# ANKS3 Ankyrin repeat and SAM domain-containing protein 3 in Homo sapiens

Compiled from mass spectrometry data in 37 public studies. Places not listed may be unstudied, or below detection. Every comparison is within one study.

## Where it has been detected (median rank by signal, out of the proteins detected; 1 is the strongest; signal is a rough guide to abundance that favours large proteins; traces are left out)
  hCMEC/D3 cells	#1100 of 3200 (1 study)
  skeletal muscle fibers	#2000 of 3200 (1 study)
  K562 cells	#4000 of 7000 (2 studies, 2800 to 5100)
  HFFF-TERT fibroblasts (Homo sapiens with human cytomegalovirus)	#4400 of 7300 (1 study)
  A549 cells	#4600 of 7600 (8 studies, middle half 4100 to 5000)
  HEK293 cells	#5800 of 9800 (2 studies, 5500 to 6000)
  D283 Med cells	#5800 of 9600 (1 study)
  HMC3 cells	#5400 of 8200 (1 study)
  SH-SY5Y cells	#6000 of 9400 (1 study)

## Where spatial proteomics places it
  cytosol	NCI-H1568 cells, HEK293 cells, A549 cells

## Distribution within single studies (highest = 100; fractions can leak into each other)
  kidney cancer cell lines 100, soft tissue cancer cell lines 32, pleura cancer cell lines 28, bone cancer cell lines 25, down to endometrium cancer cell lines 22
  BT-549 cells 100, HCC1569 cells 66, LCC2 cells 63, HCC1954 cells 61, down to MCF7 cells 47
  HCC38 cells 100, MDA-MB-157 cells 76, CAL-51 cells 67, HCC1419 cells 41, down to BT-20 cells 29

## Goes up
  SARS-CoV-2 infection (24 h) vs mock [human Calu-3 cells]: 2.1× (n=3)
  gefitinib-resistant HCC827/GR vs parental HCC827 [human HCC827 lung adenocarcinoma cells]: 1.6× (n=3)
  auxin-induced UPF1 depletion (12 h) vs DMSO [human HCT116 cells with auxin-inducible degron-tagged UPF1]: 2.1× (n=3)
  auxin-induced UPF1 depletion (15 h) vs DMSO [human HCT116 cells with auxin-inducible degron-tagged UPF1]: 3.3× (n=5)
  auxin-induced UPF1 depletion (18 h) vs DMSO [human HCT116 cells with auxin-inducible degron-tagged UPF1]: 3.6× (n=5)
  auxin-induced UPF1 depletion (24 h) vs DMSO [human HCT116 cells with auxin-inducible degron-tagged UPF1]: 3.2× (n=4)
  14 days on 3D PDMS scaffolds vs day 0 [CD34-positive hematopoietic stem cells from mobilized peripheral blood of healthy donors, expanded in vitro]: 3.1× (n=4)
  palbociclib alone (enlarged) vs palbociclib plus Torin1 for 6 days [human RPE1 cells arrested in G1 with palbociclib]: 1.5× (n=3)
  SW620 vs SW480 cells [human SW620 colorectal adenocarcinoma cells vs human SW480 colorectal adenocarcinoma cells]: 1.6× (n=3)

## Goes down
  gemcitabine (20 nM, 24 h) vs untreated [human A375 melanoma cells]: 2× (n=3)
  iPSC 201B7 vs parental dermal fibroblasts [human induced pluripotent stem cells 201B7 vs human dermal fibroblasts HDF1388 in culture]: quantified only in Fibroblasts (n=3)
  MALAT1 knockdown vs negative control [human LM3 hepatocellular carcinoma cells]: quantified only in control (n=3)
  differentiation for 10 days vs undifferentiated, wild type [human SH-SY5Y neuroblastoma cells]: 2.5× (n=3)
  chemotherapy vs DMSO [human SW620 colorectal adenocarcinoma cells expressing HLA-A*03:01]: 2.1× (n=3)

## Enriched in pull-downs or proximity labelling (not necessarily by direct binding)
  PSMA4-BirA* pull-down vs BirA* alone [streptavidin pull-downs from human HEK293T (Flp-In T-REx 293) cells with tetracycline-induced expression of the biotin ligase BirA*, grown with biotin]: 2.9× (n=4)
  anti-AAK1 IP from wild-type vs AAK1 knockout cells [anti-AAK1 immunoprecipitates from human hTERT RPE1 cells]: quantified only in wild-type IP (n=4)

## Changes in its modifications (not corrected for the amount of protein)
  S225 phosphorylation (Q6ZW76): 10% serum (10 min) vs untreated [human DLD-1 cells]: 13× lower (n=4)
  S320 phosphorylation (Q6ZW76): 10 µM L41 (72 h) vs untreated [human U251 glioblastoma cells]: 2× lower (n=4)
  S416 phosphorylation (Q6ZW76): 10% serum (10 min) vs untreated [human ML-1 cells]: 1.7× lower (n=4)
  T223 phosphorylation (Q6ZW76): 10% serum (10 min) vs untreated [human DLD-1 cells]: 33× higher (n=4)